Polar metabolites in blood plasma of never-smoking adults (Homo sapiens), positive-mode untargeted LC-MS

Plasma was collected from adults aged roughly 45–80 enrolled as never-smoking controls in a multicentre cohort study of chronic obstructive pulmonary disease (COPD). Metabolites were profiled on a commercial untargeted platform that combines several liquid chromatography–tandem mass spectrometry methods. This page covers compounds from a reversed-phase positive-ion method suited to polar, basic molecules.

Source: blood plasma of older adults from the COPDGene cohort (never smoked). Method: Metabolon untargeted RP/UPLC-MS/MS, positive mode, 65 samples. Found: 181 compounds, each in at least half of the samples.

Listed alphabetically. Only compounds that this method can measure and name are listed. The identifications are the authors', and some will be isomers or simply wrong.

- 1-Methyl-4-imidazoleacetic acid
- 1-Methyladenosine
- 1-Methylinosine
- 1-Methylnicotinamide
- 1-Pyrroline-5-carboxylic acid
- 1-Ribosylimidazoleacetic acid (tentative)
- 2'-O-Methylcytidine
- 2-Aminobutyric acid
- 2-Aminoheptanoic acid
- 2-Hydroxyglutaric acid
- 2-Methylbutyrylglycine
- 2-Methylserine
- 2-Oxoarginine (tentative)
- 2-Piperidinone
- 3-Amino-2-piperidone
- 3-Aminoisobutyric acid
- 3-Hydroxybutyrylglycine (tentative)
- 3-Methoxytyrosine
- 3-Methylcytidine
- 3-Methylglutarylcarnitine
- 3-Methylhistidine
- 3-Phosphoglyceric acid
- 3-Ureidopropionic acid
- 4-Guanidinobutanoic acid
- 4-Hydroxyglutamic acid
- 4-Hydroxyphenylacetoylcarnitine
- 5'-Methylthioadenosine
- 5-Aminovaleric acid betaine
- 5-Hydroxylysine
- 7-Methylguanine
- 7-Methyluric acid
- 7-Methylxanthine
- Adenine
- ADMA or SDMA
- Alanine
- AMP
- Arginine
- Argininic acid (tentative)
- Asparagine
- Aspartic acid
- beta-Alanine
- Betaine
- Caffeine
- CAR 2:0
- CAR 3:0
- CAR 3:0;DC
- CAR 4:0
- CAR 4:0;DC
- CAR 4:0;OH
- CAR 5:0
- CAR 5:0;DC
- CAR 6:0
- CAR 6:0;DC
- CAR 8:0;DC
- Carboxyethyl-GABA
- Carnitine
- Choline
- Citrulline
- Creatine
- Creatinine
- Cystathionine
- Cysteine
- Cysteine-glutathione disulfide
- Cysteinylglycine
- Cysteinylglycine disulfide
- Cysteinylglycine disulfide (tentative)
- Cystine
- Cytidine
- Cytosine
- Deoxycarnitine
- Dimethyl sulfone
- Dimethylglycine
- Dimethylguanidino valeric acid (tentative)
- Ectoine
- Ergothioneine
- Formiminoglutamic acid
- Galactosylhydroxylysine
- gamma-Carboxyglutamic acid
- gamma-Glutamyl-2-aminobutyric acid
- gamma-Glutamyl-epsilon-lysine
- gamma-Glutamylalanine
- gamma-Glutamylcitrulline (tentative)
- gamma-Glutamylglutamic acid
- gamma-Glutamylglutamine
- gamma-Glutamylglycine
- gamma-Glutamylhistidine
- gamma-Glutamylisoleucine (tentative)
- gamma-Glutamylleucine
- gamma-Glutamyllysine
- gamma-Glutamylmethionine
- gamma-Glutamylphenylalanine
- gamma-Glutamylthreonine
- gamma-Glutamyltyrosine
- gamma-Glutamylvaline
- Glutamic acid
- Glutamic acid 5-methyl ester
- Glutamine
- Glycerol 3-phosphate
- Glycerophosphocholine
- Glycerophosphoethanolamine
- Glycine
- Homoarginine
- Homocitrulline
- Homostachydrine (tentative)
- Hydroxyasparagine (tentative)
- Hypotaurine
- Imidazolelactic acid
- Imidazolepropionic acid
- Iminodiacetic acid
- Indoleacetylcarnitine (tentative)
- Isoleucine
- Kynurenine
- Leucine
- Lysine
- Methionine
- Methionine sulfone
- Methionine sulfoxide
- N-Acetyl-1-methylhistidine (tentative)
- N-Acetylarginine
- N-Acetylglucosamine or N-Acetylgalactosamine
- N-Acetylglucosaminylasparagine
- N-Acetylglutamic acid
- N-Acetylglycine
- N-Acetylhistidine
- N-Acetylisoputreanine
- N-Acetylneuraminic acid
- N-Acetylproline
- N-Acetylputrescine
- N-alpha-Acetylornithine
- N-Carbamoylalanine
- N-Methylalanine
- N-Methylhydroxyproline (tentative)
- N-Methylpipecolic acid
- N-Methylproline
- N1-Acetylspermidine or N8-Acetylspermidine
- N2,N2-Dimethylguanosine
- N6,N6,N6-Trimethyllysine
- N6,N6-Dimethyllysine
- N6-Carboxymethyllysine
- N6-Methyllysine
- Nicotinamide
- Ornithine
- Phe-Ala
- Phe-Gly
- Phenylacetylcarnitine
- Phenylacetylglutamine
- Phenylalanine
- Phosphate
- Phosphocholine
- Phosphoethanolamine
- Picolinic acid
- Pimeloylcarnitine or 3-Methyladipoylcarnitine
- Pipecolic acid
- Pro-Hyp-Pro
- Proline
- Prolylglycine
- Pyridoxal
- Pyrraline
- Quinolinic acid
- S-Allylcysteine
- S-Methylcysteine sulfoxide
- S-Methylmethionine
- Sarcosine
- Serine
- Stachydrine
- Succinylcarnitine
- Taurine
- Theobromine
- Thioproline
- Threonine
- Tiglylcarnitine
- trans-4-Hydroxyproline
- Trigonelline
- Trimethylamine N-oxide
- Tryptophan
- Tryptophan betaine
- Tyrosine
- Urea
- Urocanic acid
- Valine
- Valylleucine

The detected set is typical of human plasma: proteinogenic amino acids, urea-cycle intermediates such as citrulline and ornithine, short-chain acylcarnitines and many gamma-glutamyl dipeptides. Diet-derived compounds such as caffeine, theobromine, trigonelline, stachydrine and ergothioneine also appear, reflecting what participants eat and drink.